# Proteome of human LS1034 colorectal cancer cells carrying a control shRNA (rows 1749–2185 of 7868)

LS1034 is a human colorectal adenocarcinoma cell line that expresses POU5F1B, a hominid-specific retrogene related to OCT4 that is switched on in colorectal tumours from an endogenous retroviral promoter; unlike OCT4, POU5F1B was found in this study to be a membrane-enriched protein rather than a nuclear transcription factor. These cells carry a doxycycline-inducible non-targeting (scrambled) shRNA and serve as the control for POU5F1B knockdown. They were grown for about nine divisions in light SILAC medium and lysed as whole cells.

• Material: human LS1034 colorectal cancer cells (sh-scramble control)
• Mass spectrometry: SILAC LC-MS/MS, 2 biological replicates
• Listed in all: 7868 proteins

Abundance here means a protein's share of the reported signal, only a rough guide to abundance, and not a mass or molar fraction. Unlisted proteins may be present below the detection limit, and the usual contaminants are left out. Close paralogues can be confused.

| symbol | protein name | share (ppm) |
| --- | --- | --- |
| SUB1 | Activated RNA polymerase II transcriptional coactivator p15 | 92 |
| PTGR1 | Prostaglandin reductase 1 | 92 |
| CTNNBL1 | Beta-catenin-like protein 1 | 92 |
| NELFB | Negative elongation factor B | 92 |
| AACS | Acetoacetyl-CoA synthetase | 92 |
| DDX56 | Probable ATP-dependent RNA helicase DDX56 | 92 |
| DBT | Lipoamide acyltransferase component of branched-chain alpha-keto acid dehydrogenase complex, mitochondrial | 92 |
| FAF1 | FAS-associated factor 1 | 92 |
| ITGAV | Integrin alpha-V | 92 |
| EML2 | Echinoderm microtubule-associated protein-like 2 | 92 |
| ASAH1 | Acid ceramidase | 92 |
| NAPRT | Nicotinate phosphoribosyltransferase | 92 |
| SKIC3 | Superkiller complex protein 3 | 92 |
| CDK4 | Cyclin-dependent kinase 4 | 92 |
| UFM1 | Ubiquitin-fold modifier 1 | 92 |
| APOE | Apolipoprotein E | 92 |
| NAPG | Gamma-soluble NSF attachment protein | 91 |
| MRPL15 | Large ribosomal subunit protein uL15m | 91 |
| UHRF1 | E3 ubiquitin-protein ligase UHRF1 | 91 |
| DDX39A | ATP-dependent RNA helicase DDX39A | 91 |
| PGP | Glycerol-3-phosphate phosphatase | 91 |
| NUP50 | Nuclear pore complex protein Nup50 | 91 |
| UBE2O | (E3-independent) E2 ubiquitin-conjugating enzyme | 91 |
| GOLGA3 | Golgin subfamily A member 3 | 91 |
| AKAP13 | A-kinase anchor protein 13 | 91 |
| UNC45A | Protein unc-45 homolog A | 91 |
| OSTF1 | Osteoclast-stimulating factor 1 | 91 |
| SQSTM1 | Sequestosome-1 | 91 |
| SNRPB2 | U2 small nuclear ribonucleoprotein B'' | 90 |
| CCDC186 | Coiled-coil domain-containing protein 186 | 90 |
| GALK1 | Galactokinase | 90 |
| MDC1 | Mediator of DNA damage checkpoint protein 1 | 90 |
| HSPA14 | Heat shock 70 kDa protein 14 | 90 |
| NAA50 | N-alpha-acetyltransferase 50 | 90 |
| SMARCA4 | SWI/SNF-related matrix-associated actin-dependent regulator of chromatin subfamily A member 4 | 90 |
| ATG7 | Ubiquitin-like modifier-activating enzyme ATG7 | 90 |
| NHP2 | H/ACA ribonucleoprotein complex subunit 2 | 90 |
| ERGIC2 | Endoplasmic reticulum-Golgi intermediate compartment protein 2 | 90 |
| GTF3C4 | General transcription factor 3C polypeptide 4 | 90 |
| CISD1 | CDGSH iron-sulfur domain-containing protein 1 | 90 |
| ACADS | Short-chain specific acyl-CoA dehydrogenase, mitochondrial | 90 |
| STRN | Striatin | 90 |
| MGME1 | Mitochondrial genome maintenance exonuclease 1 | 90 |
| DDX47 | Probable ATP-dependent RNA helicase DDX47 | 90 |
| MAGT1 | Dolichyl-diphosphooligosaccharide--protein glycosyltransferase subunit MAGT1 | 89 |
| TRRAP | Transformation/transcription domain-associated protein | 89 |
| ARRB1 | Beta-arrestin-1 | 89 |
| LPCAT2 | Lysophosphatidylcholine acyltransferase 2 | 89 |
| UBE2D2 | Ubiquitin-conjugating enzyme E2 D2 | 89 |
| KIF13B | Kinesin-like protein KIF13B | 89 |
| SAP18 | Histone deacetylase complex subunit SAP18 | 89 |
| NCOA5 | Nuclear receptor coactivator 5 | 89 |
| DLGAP4 | Disks large-associated protein 4 | 89 |
| CPSF2 | Cleavage and polyadenylation specificity factor subunit 2 | 89 |
| PTER | N-acetyltaurine hydrolase | 88 |
| PRPS1 | Ribose-phosphate pyrophosphokinase 1 | 88 |
| EXOSC10 | Exosome complex component 10 | 88 |
| PFKFB2 | 6-phosphofructo-2-kinase/fructose-2,6-bisphosphatase 2 | 88 |
| MYCBP | c-Myc-binding protein | 88 |
| SEC24B | Protein transport protein Sec24B | 88 |
| IFIT3 | Interferon-induced protein with tetratricopeptide repeats 3 | 88 |
| PDCD5 | Programmed cell death protein 5 | 88 |
| METTL3 | N(6)-adenosine-methyltransferase catalytic subunit METTL3 | 88 |
| OGFR | Opioid growth factor receptor | 88 |
| CHMP1A | Charged multivesicular body protein 1a | 88 |
| LRRC47 | Leucine-rich repeat-containing protein 47 | 88 |
| UTP4 | U3 small nucleolar RNA-associated protein 4 homolog | 88 |
| DDRGK1 | DDRGK domain-containing protein 1 | 88 |
| PFDN1 | Prefoldin subunit 1 | 88 |
| NMI | N-myc-interactor | 88 |
| NBAS | NBAS subunit of NRZ tethering complex | 87 |
| CHMP3 | Charged multivesicular body protein 3 | 87 |
| PTCD1 | Pentatricopeptide repeat-containing protein 1, mitochondrial | 87 |
| MRPL9 | Large ribosomal subunit protein bL9m | 87 |
| THOC2 | THO complex subunit 2 | 87 |
| PTRHD1 | Putative peptidyl-tRNA hydrolase PTRHD1 | 87 |
| PTRH2 | Peptidyl-tRNA hydrolase 2, mitochondrial | 87 |
| EPHX2 | Bifunctional epoxide hydrolase 2 | 87 |
| PAK1 | Serine/threonine-protein kinase PAK 1 | 87 |
| ISOC1 | Isochorismatase domain-containing protein 1 | 87 |
| DOHH | Deoxyhypusine hydroxylase | 87 |
| IQGAP3 | Ras GTPase-activating-like protein IQGAP3 | 87 |
| NOL6 | Nucleolar protein 6 | 87 |
| DCAF1 | DDB1- and CUL4-associated factor 1 | 87 |
| TBC1D15 | TBC1 domain family member 15 | 87 |
| ILVBL | 2-hydroxyacyl-CoA lyase 2 | 86 |
| NOB1 | RNA-binding protein NOB1 | 86 |
| NFS1 | Cysteine desulfurase | 86 |
| KIF15 | Kinesin-like protein KIF15 | 86 |
| CPD | Carboxypeptidase D | 86 |
| MRPS5 | Small ribosomal subunit protein uS5m | 86 |
| KRAS | GTPase KRas | 86 |
| CAMKK2 | Calcium/calmodulin-dependent protein kinase kinase 2 | 86 |
| RPL37A | Large ribosomal subunit protein eL43 | 86 |
| GHITM | Growth hormone-inducible transmembrane protein | 86 |
| SNX27 | Sorting nexin-27 | 86 |
| LRRC1 | Leucine-rich repeat-containing protein 1 | 86 |
| TAP1 | Antigen peptide transporter 1 | 86 |
| NUDCD1 | NudC domain-containing protein 1 | 86 |
| HGS | Hepatocyte growth factor-regulated tyrosine kinase substrate | 86 |
| ABHD11 | sn-1-specific diacylglycerol lipase ABHD11 | 85 |
| GNAI3 | Guanine nucleotide-binding protein G(i) subunit alpha-3 | 85 |
| SARS2 | Serine--tRNA ligase, mitochondrial | 85 |
| RHOT2 | Mitochondrial Rho GTPase 2 | 85 |
| RACGAP1 | Rac GTPase-activating protein 1 | 85 |
| DPM3 | Dolichol-phosphate mannosyltransferase subunit 3 | 85 |
| MRTO4 | mRNA turnover protein 4 homolog | 85 |
| NUP133 | Nuclear pore complex protein Nup133 | 85 |
| NRBP1 | Nuclear receptor-binding protein | 85 |
| GIGYF2 | GRB10-interacting GYF protein 2 | 85 |
| ARHGEF1 | Rho guanine nucleotide exchange factor 1 | 85 |
| WDR5 | WD repeat-containing protein 5 | 85 |
| PDCD10 | Programmed cell death protein 10 | 85 |
| MPG | DNA-3-methyladenine glycosylase | 85 |
| TBK1 | Serine/threonine-protein kinase TBK1 | 84 |
| MGST2 | Microsomal glutathione S-transferase 2 | 84 |
| HEBP2 | Heme-binding protein 2 | 84 |
| NOP9 | Nucleolar protein 9 | 84 |
| CTSC | Dipeptidyl peptidase 1 | 84 |
| CRYBG2 | Beta/gamma crystallin domain-containing protein 2 | 84 |
| MRPS17 | Small ribosomal subunit protein uS17m | 84 |
| GOLGA5 | Golgin subfamily A member 5 | 84 |
| HDHD5 | Haloacid dehalogenase-like hydrolase domain-containing 5 | 84 |
| MAP2K1 | Dual specificity mitogen-activated protein kinase kinase 1 | 84 |
| ARL8A | ADP-ribosylation factor-like protein 8A | 84 |
| TSR1 | Pre-rRNA-processing protein TSR1 homolog | 84 |
| GATD3 | Glutamine amidotransferase-like class 1 domain-containing protein 3, mitochondrial | 84 |
| ARHGAP12 | Rho GTPase-activating protein 12 | 84 |
| LIG1 | DNA ligase 1 | 84 |
| BYSL | Bystin | 84 |
| FDXR | NADPH:adrenodoxin oxidoreductase, mitochondrial | 84 |
| GTF3C5 | General transcription factor 3C polypeptide 5 | 83 |
| PCM1 | Pericentriolar material 1 protein | 83 |
| EGFR | Epidermal growth factor receptor | 83 |
| PLPBP | Pyridoxal phosphate homeostasis protein | 83 |
| CLTA | Clathrin light chain A | 83 |
| IFIT1 | Antiviral innate immune response effector IFIT1 | 83 |
| CTNNA2 | Catenin alpha-2 | 83 |
| NXN | Nucleoredoxin | 83 |
| GMPR2 | GMP reductase 2 | 83 |
| KIF2C | Kinesin-like protein KIF2C | 83 |
| LIN7C | Protein lin-7 homolog C | 83 |
| SEPTIN10 | Septin-10 | 83 |
| BCAT2 | Branched-chain-amino-acid aminotransferase, mitochondrial | 83 |
| CATSPERD | Cation channel sperm-associated auxiliary subunit delta | 83 |
| CTPS2 | CTP synthase 2 | 83 |
| MACC1 | Metastasis-associated in colon cancer protein 1 | 83 |
| STK38L | Serine/threonine-protein kinase 38-like | 83 |
| PPP1R2/PPP1R2B | Protein phosphatase inhibitor 2 | 83 |
| DNAJC2 | DnaJ homolog subfamily C member 2 | 83 |
| THOC3 | THO complex subunit 3 | 83 |
| TSNAX | Translin-associated protein X | 82 |
| RMDN3 | Regulator of microtubule dynamics protein 3 | 82 |
| SUCLA2 | Succinate--CoA ligase [ADP-forming] subunit beta, mitochondrial | 82 |
| IMPA1 | Inositol monophosphatase 1 | 82 |
| PLXNA1 | Plexin-A1 | 82 |
| PRKRA | Interferon-inducible double-stranded RNA-dependent protein kinase activator A | 82 |
| KLC2 | Kinesin light chain 2 | 82 |
| SDHB | Succinate dehydrogenase [ubiquinone] iron-sulfur subunit, mitochondrial | 82 |
| BLVRA | Biliverdin reductase A | 82 |
| SKIC8 | Superkiller complex protein 8 | 82 |
| PEX5 | Peroxisomal targeting signal 1 receptor | 82 |
| LARS2 | Leucine--tRNA ligase, mitochondrial | 82 |
| UBE2M | NEDD8-conjugating enzyme Ubc12 | 82 |
| SEPTIN8 | Septin-8 | 82 |
| CELF1 | CUGBP Elav-like family member 1 | 82 |
| IK | Protein Red | 82 |
| SEH1L | Nucleoporin SEH1 | 81 |
| MAP2K3 | Dual specificity mitogen-activated protein kinase kinase 3 | 81 |
| ACSS2 | Acetyl-coenzyme A synthetase, cytoplasmic | 81 |
| PRKAA1 | 5'-AMP-activated protein kinase catalytic subunit alpha-1 | 81 |
| HDAC1 | Histone deacetylase 1 | 81 |
| KDM1A | Lysine-specific histone demethylase 1A | 81 |
| AP2M1 | AP-2 complex subunit mu | 81 |
| ASCC3 | Activating signal cointegrator 1 complex subunit 3 | 81 |
| NUP37 | Nucleoporin Nup37 | 81 |
| HEXIM1 | Protein HEXIM1 | 81 |
| BTF3L4 | Transcription factor BTF3 homolog 4 | 81 |
| HNRNPLL | Heterogeneous nuclear ribonucleoprotein L-like | 81 |
| GNG12 | Guanine nucleotide-binding protein G(I)/G(S)/G(O) subunit gamma-12 | 81 |
| SIGMAR1 | Sigma non-opioid intracellular receptor 1 | 81 |
| UBE4A | Ubiquitin conjugation factor E4 A | 81 |
| TERF2IP | Telomeric repeat-binding factor 2-interacting protein 1 | 81 |
| PBRM1 | Protein polybromo-1 | 80 |
| SNRNP40 | U5 small nuclear ribonucleoprotein 40 kDa protein | 80 |
| MST1R | Macrophage-stimulating protein receptor | 80 |
| ZC3H15 | Zinc finger CCCH domain-containing protein 15 | 80 |
| DNTTIP2 | Deoxynucleotidyltransferase terminal-interacting protein 2 | 80 |
| COPS5 | COP9 signalosome complex subunit 5 | 80 |
| MMS19 | MMS19 nucleotide excision repair protein homolog | 80 |
| PRPSAP2 | Phosphoribosyl pyrophosphate synthase-associated protein 2 | 80 |
| IRF2BP2 | Interferon regulatory factor 2-binding protein 2 | 80 |
| ATP6V1E1/ATP6V1E2 | V-type proton ATPase subunit E 1 | 80 |
| CLDN3 | Claudin-3 | 80 |
| DHX38 | Pre-mRNA-splicing factor ATP-dependent RNA helicase PRP16 | 80 |
| KIFBP | KIF-binding protein | 80 |
| CDK2 | Cyclin-dependent kinase 2 | 80 |
| TMEM33 | Transmembrane protein 33 | 80 |
| WDR77 | Methylosome protein WDR77 | 80 |
| DIP2B | Disco-interacting protein 2 homolog B | 80 |
| EIF4A2 | Eukaryotic initiation factor 4A-II | 79 |
| IMPDH1 | Inosine-5'-monophosphate dehydrogenase 1 | 79 |
| STX8 | Syntaxin-8 | 79 |
| SSR1 | Translocon-associated protein subunit alpha | 79 |
| PRPF31 | U4/U6 small nuclear ribonucleoprotein Prp31 | 79 |
| VPS11 | Vacuolar protein sorting-associated protein 11 homolog | 79 |
| WARS1 | Tryptophan--tRNA ligase, cytoplasmic | 79 |
| ITGB6 | Integrin beta-6 | 79 |
| TUBB6 | Tubulin beta-6 chain | 79 |
| FAM169A | Soluble lamin-associated protein of 75 kDa | 79 |
| RRS1 | Ribosome biogenesis regulatory protein homolog | 79 |
| RAB8A | Ras-related protein Rab-8A | 79 |
| TBCB | Tubulin-folding cofactor B | 79 |
| TERF2 | Telomeric repeat-binding factor 2 | 79 |
| ALG1 | Chitobiosyldiphosphodolichol beta-mannosyltransferase | 78 |
| TATDN1 | Deoxyribonuclease TATDN1 | 78 |
| FTO | Alpha-ketoglutarate-dependent dioxygenase FTO | 78 |
| KPNA4 | Importin subunit alpha-3 | 78 |
| FAR1 | Fatty acyl-CoA reductase 1 | 78 |
| NLN | Neurolysin, mitochondrial | 78 |
| GBA1 | Lysosomal acid glucosylceramidase | 78 |
| ESYT2 | Extended synaptotagmin-2 | 78 |
| POP1 | Ribonucleases P/MRP protein subunit POP1 | 78 |
| UQCRH | Cytochrome b-c1 complex subunit 6, mitochondrial | 78 |
| SF3A2 | Splicing factor 3A subunit 2 | 78 |
| POLDIP2 | Polymerase delta-interacting protein 2 | 78 |
| NUP160 | Nuclear pore complex protein Nup160 | 78 |
| PSMD9 | 26S proteasome non-ATPase regulatory subunit 9 | 78 |
| WDHD1 | WD repeat and HMG-box DNA-binding protein 1 | 78 |
| CHD1 | Chromodomain-helicase-DNA-binding protein 1 | 78 |
| PPP2R5D | Serine/threonine-protein phosphatase 2A 56 kDa regulatory subunit delta isoform | 78 |
| EIF2B3 | Translation initiation factor eIF2B subunit gamma | 78 |
| ACADSB | Short/branched chain specific acyl-CoA dehydrogenase, mitochondrial | 78 |
| POLR1B | DNA-directed RNA polymerase I subunit RPA2 | 78 |
| ITCH | E3 ubiquitin-protein ligase Itchy homolog | 78 |
| SNX12 | Sorting nexin-12 | 77 |
| SYNE1 | Nesprin-1 | 77 |
| CORO1A | Coronin-1A | 77 |
| NFKB1 | Nuclear factor NF-kappa-B p105 subunit | 77 |
| ATL2 | Atlastin-2 | 77 |
| MYO7B | Unconventional myosin-VIIb | 77 |
| VPS33A | Vacuolar protein sorting-associated protein 33A | 77 |
| ELAC2 | Zinc phosphodiesterase ELAC protein 2 | 77 |
| DCXR | L-xylulose reductase | 77 |
| ENTPD5 | Nucleoside diphosphate phosphatase ENTPD5 | 77 |
| MCMBP | Mini-chromosome maintenance complex-binding protein | 77 |
| TEX264 | Testis-expressed protein 264 | 77 |
| ASPH | Aspartyl/asparaginyl beta-hydroxylase | 77 |
| FMR1 | Fragile X messenger ribonucleoprotein 1 | 77 |
| GOLM1 | Golgi membrane protein 1 | 77 |
| CIT | Citron Rho-interacting kinase | 77 |
| PLRG1 | Pleiotropic regulator 1 | 77 |
| MRPL4 | Large ribosomal subunit protein uL4m | 77 |
| ANKLE2 | Ankyrin repeat and LEM domain-containing protein 2 | 77 |
| PRPSAP1 | Phosphoribosyl pyrophosphate synthase-associated protein 1 | 77 |
| LARP7 | La-related protein 7 | 77 |
| EMD | Emerin | 77 |
| DLG1 | Disks large homolog 1 | 76 |
| GNL3L | Guanine nucleotide-binding protein-like 3-like protein | 76 |
| DNAJB11 | DnaJ homolog subfamily B member 11 | 76 |
| VPS33B | Vacuolar protein sorting-associated protein 33B | 76 |
| NPLOC4 | Nuclear protein localization protein 4 homolog | 76 |
| GBE1 | 1,4-alpha-glucan-branching enzyme | 76 |
| QPRT | Nicotinate-nucleotide pyrophosphorylase [carboxylating] | 76 |
| RTF1 | RNA polymerase-associated protein RTF1 homolog | 76 |
| ALDH16A1 | Aldehyde dehydrogenase family 16 member A1 | 76 |
| AP1M2 | AP-1 complex subunit mu-2 | 76 |
| PLIN2 | Perilipin-2 | 76 |
| STAMBP | STAM-binding protein | 76 |
| CRKL | Crk-like protein | 76 |
| POLA1 | DNA polymerase alpha catalytic subunit | 76 |
| DHX29 | ATP-dependent RNA helicase DHX29 | 76 |
| LRRC40 | Leucine-rich repeat-containing protein 40 | 76 |
| STX3 | Syntaxin-3 | 76 |
| TSG101 | Tumor susceptibility gene 101 protein | 75 |
| HDHD3 | Haloacid dehalogenase-like hydrolase domain-containing protein 3 | 75 |
| BPNT1 | 3'(2'),5'-bisphosphate nucleotidase 1 | 75 |
| SF1 | Splicing factor 1 | 75 |
| SLC16A1 | Monocarboxylate transporter 1 | 75 |
| DGKQ | Diacylglycerol kinase theta | 75 |
| UBAP2 | Ubiquitin-associated protein 2 | 75 |
| MYO15B | Unconventional myosin-XVB | 75 |
| TRIM2 | Tripartite motif-containing protein 2 | 75 |
| SRCAP | Helicase SRCAP | 75 |
| USP47 | Ubiquitin carboxyl-terminal hydrolase 47 | 75 |
| EXOSC2 | Exosome complex component RRP4 | 75 |
| UFD1 | Ubiquitin recognition factor in ER-associated degradation protein 1 | 75 |
| FOXK1 | Forkhead box protein K1 | 75 |
| COPS6 | COP9 signalosome complex subunit 6 | 75 |
| MRI1 | Methylthioribose-1-phosphate isomerase | 74 |
| NAA25 | N-alpha-acetyltransferase 25, NatB auxiliary subunit | 74 |
| EEF1A2 | Elongation factor 1-alpha 2 | 74 |
| FAM83H | Protein FAM83H | 74 |
| SH3KBP1 | SH3 domain-containing kinase-binding protein 1 | 74 |
| BMS1 | Ribosome biogenesis protein BMS1 homolog | 74 |
| RRP1 | Ribosomal RNA processing protein 1 homolog A | 74 |
| IPO8 | Importin-8 | 74 |
| ABCC1 | Multidrug resistance-associated protein 1 | 74 |
| CYB5A | Cytochrome b5 | 74 |
| COG3 | Conserved oligomeric Golgi complex subunit 3 | 74 |
| STRN4 | Striatin-4 | 74 |
| RRP1B | Ribosomal RNA processing protein 1 homolog B | 74 |
| LYAR | Cell growth-regulating nucleolar protein | 74 |
| MAP1S | Microtubule-associated protein 1S | 73 |
| PNPO | Pyridoxine-5'-phosphate oxidase | 73 |
| AP3M1 | AP-3 complex subunit mu-1 | 73 |
| PLOD1 | Procollagen-lysine,2-oxoglutarate 5-dioxygenase 1 | 73 |
| RHPN2 | Rhophilin-2 | 73 |
| ANXA6 | Annexin A6 | 73 |
| ESF1 | ESF1 homolog | 73 |
| AKR7A2 | Aflatoxin B1 aldehyde reductase member 2 | 73 |
| GRK2 | Beta-adrenergic receptor kinase 1 | 73 |
| SAFB2 | Scaffold attachment factor B2 | 73 |
| EXOSC6 | Exosome complex component MTR3 | 73 |
| MIPEP | Mitochondrial intermediate peptidase | 73 |
| TRMT1L | tRNA (guanine(27)-N(2))-dimethyltransferase | 73 |
| SRSF10 | Serine/arginine-rich splicing factor 10 | 73 |
| TMF1 | TATA element modulatory factor | 73 |
| TRA2A | Transformer-2 protein homolog alpha | 73 |
| SLC25A22 | Mitochondrial glutamate carrier 1 | 73 |
| VAC14 | Protein VAC14 homolog | 73 |
| ZMYND8 | MYND-type zinc finger-containing chromatin reader ZMYND8 | 73 |
| PRRC2B | Protein PRRC2B | 73 |
| PRKAG1 | 5'-AMP-activated protein kinase subunit gamma-1 | 73 |
| GEMIN4 | Gem-associated protein 4 | 73 |
| CNOT3 | CCR4-NOT transcription complex subunit 3 | 72 |
| SLC27A2 | Long-chain fatty acid transport protein 2 | 72 |
| KPNA1 | Importin subunit alpha-5 | 72 |
| ATP6V1H | V-type proton ATPase subunit H | 72 |
| MRPL39 | Large ribosomal subunit protein mL39 | 72 |
| WASHC4 | WASH complex subunit 4 | 72 |
| RB1 | Retinoblastoma-associated protein | 72 |
| ACTR1B | Beta-centractin | 72 |
| SAR1B | Small COPII coat GTPase SAR1B | 72 |
| ATP10B | Phospholipid-transporting ATPase VB | 72 |
| FAM162A | Protein FAM162A | 72 |
| MRPL38 | Large ribosomal subunit protein mL38 | 72 |
| NDUFB10 | NADH dehydrogenase [ubiquinone] 1 beta subcomplex subunit 10 | 72 |
| PTPA | Serine/threonine-protein phosphatase 2A activator | 72 |
| SCAMP3 | Secretory carrier-associated membrane protein 3 | 72 |
| ITPA | Inosine triphosphate pyrophosphatase | 72 |
| GOLM2 | Protein GOLM2 | 72 |
| CLASP1 | CLIP-associating protein 1 | 72 |
| NDUFV2 | NADH dehydrogenase [ubiquinone] flavoprotein 2, mitochondrial | 72 |
| RPS6KA4 | Ribosomal protein S6 kinase alpha-4 | 71 |
| GRIPAP1 | GRIP1-associated protein 1 | 71 |
| AKR7A3 | Aldo-keto reductase family 7 member A3 | 71 |
| TUT7 | Terminal uridylyltransferase 7 | 71 |
| TMEM106B | Transmembrane protein 106B | 71 |
| SMPD4 | Sphingomyelin phosphodiesterase 4 | 71 |
| SYNE2 | Nesprin-2 | 71 |
| DHODH | Dihydroorotate dehydrogenase (quinone), mitochondrial | 71 |
| EIF2B1 | Translation initiation factor eIF2B subunit alpha | 71 |
| UBR1 | E3 ubiquitin-protein ligase UBR1 | 71 |
| OSBPL3 | Oxysterol-binding protein-related protein 3 | 71 |
| USP39 | Ubiquitin carboxyl-terminal hydrolase 39 | 71 |
| RMDN1 | Regulator of microtubule dynamics protein 1 | 71 |
| AAGAB | Alpha- and gamma-adaptin-binding protein p34 | 71 |
| SRC | Proto-oncogene tyrosine-protein kinase Src | 71 |
| IGF2BP1 | Insulin-like growth factor 2 mRNA-binding protein 1 | 71 |
| TNKS1BP1 | 182 kDa tankyrase-1-binding protein | 71 |
| LSR | Lipolysis-stimulated lipoprotein receptor | 71 |
| RUFY1 | RUN and FYVE domain-containing protein 1 | 71 |
| OPTN | Optineurin | 71 |
| PBK | Lymphokine-activated killer T-cell-originated protein kinase | 71 |
| MLH1 | DNA mismatch repair protein Mlh1 | 70 |
| SCARB1 | Scavenger receptor class B member 1 | 70 |
| KYAT3 | Kynurenine--oxoglutarate transaminase 3 | 70 |
| WDR18 | WD repeat-containing protein 18 | 70 |
| HPDL | 4-hydroxyphenylpyruvate dioxygenase-like protein | 70 |
| SVIL | Supervillin | 70 |
| COG4 | Conserved oligomeric Golgi complex subunit 4 | 70 |
| WDR11 | WD repeat-containing protein 11 | 70 |
| IGBP1 | Immunoglobulin-binding protein 1 | 70 |
| TNIK | TRAF2 and NCK-interacting protein kinase | 70 |
| EARS2 | Nondiscriminating glutamyl-tRNA synthetase EARS2, mitochondrial | 70 |
| TUBB4A | Tubulin beta-4A chain | 70 |
| GPA33 | Cell surface A33 antigen | 70 |
| NEDD4 | E3 ubiquitin-protein ligase NEDD4 | 70 |
| MIA2 | Melanoma inhibitory activity protein 2 | 70 |
| ADSL | Adenylosuccinate lyase | 70 |
| MTOR | Serine/threonine-protein kinase mTOR | 70 |
| FXN | Frataxin, mitochondrial | 70 |
| SMG8 | Nonsense-mediated mRNA decay factor SMG8 | 70 |
| NELFCD | Negative elongation factor C/D | 70 |
| HOOK1 | Protein Hook homolog 1 | 70 |
| ANLN | Anillin | 70 |
| FUCA2 | Plasma alpha-L-fucosidase | 70 |
| ANAPC1 | Anaphase-promoting complex subunit 1 | 69 |
| UQCRQ | Cytochrome b-c1 complex subunit 8 | 69 |
| OGFOD1 | Prolyl 3-hydroxylase OGFOD1 | 69 |
| NMD3 | 60S ribosomal export protein NMD3 | 69 |
| SPCS1 | Signal peptidase complex subunit 1 | 69 |
| ANKRD22 | Ankyrin repeat domain-containing protein 22 | 69 |
| PRC1 | Protein regulator of cytokinesis 1 | 69 |
| ZC3H14 | Zinc finger CCCH domain-containing protein 14 | 69 |
| DNAJC9 | DnaJ homolog subfamily C member 9 | 69 |
| TBC1D5 | TBC1 domain family member 5 | 69 |
| CHMP5 | Charged multivesicular body protein 5 | 69 |
| ACOT7 | Cytosolic acyl coenzyme A thioester hydrolase | 69 |
| EEFSEC | Selenocysteine-specific elongation factor | 69 |
| SUMO1/SUMO1P1 | Small ubiquitin-related modifier 1 | 69 |
| EIF2B5 | Translation initiation factor eIF2B subunit epsilon | 69 |
| PDCD4 | Programmed cell death protein 4 | 69 |
| LPP | Lipoma-preferred partner | 69 |
| DOCK7 | Dedicator of cytokinesis protein 7 | 69 |
| DICER1 | Endoribonuclease Dicer | 69 |
| PYCR1 | Pyrroline-5-carboxylate reductase 1, mitochondrial | 68 |
| OPLAH | 5-oxoprolinase | 68 |
| PXN | Paxillin | 68 |
| ASMTL | Probable bifunctional dTTP/UTP pyrophosphatase/methyltransferase protein | 68 |
| APOBEC3B | DNA dC->dU-editing enzyme APOBEC-3B | 68 |
| WASHC2A | WASH complex subunit 2A | 68 |
| BAZ1A | Bromodomain adjacent to zinc finger domain protein 1A | 68 |
| MRPL2 | Large ribosomal subunit protein uL2m | 68 |
| DNMBP | Dynamin-binding protein | 68 |
| SPINT2 | Kunitz-type protease inhibitor 2 | 68 |
| EDC3 | Enhancer of mRNA-decapping protein 3 | 68 |
| COX5B | Cytochrome c oxidase subunit 5B, mitochondrial | 68 |
| RAD21 | Double-strand-break repair protein rad21 homolog | 68 |
| POLA2 | DNA polymerase alpha subunit B | 68 |
| EXOC7 | Exocyst complex component 7 | 68 |
| NF1 | Neurofibromin | 67 |
| TUBGCP4 | Gamma-tubulin complex component 4 | 67 |
| NOL10 | Nucleolar protein 10 | 67 |
| GTPBP6 | Putative GTP-binding protein 6 | 67 |
| SRSF9 | Serine/arginine-rich splicing factor 9 | 67 |
| NUP62 | Nuclear pore glycoprotein p62 | 67 |
| RAB11FIP1 | Rab11 family-interacting protein 1 | 67 |
| PDS5B | Sister chromatid cohesion protein PDS5 homolog B | 67 |
| GLYR1 | Cytokine-like nuclear factor N-PAC | 67 |
| INTS1 | Integrator complex subunit 1 | 67 |
| EIF2B2 | Translation initiation factor eIF2B subunit beta | 67 |
| DDX20 | Probable ATP-dependent RNA helicase DDX20 | 67 |
| PMVK | Phosphomevalonate kinase | 67 |
| STAM2 | Signal transducing adapter molecule 2 | 67 |
| TRIM33 | E3 ubiquitin-protein ligase TRIM33 | 67 |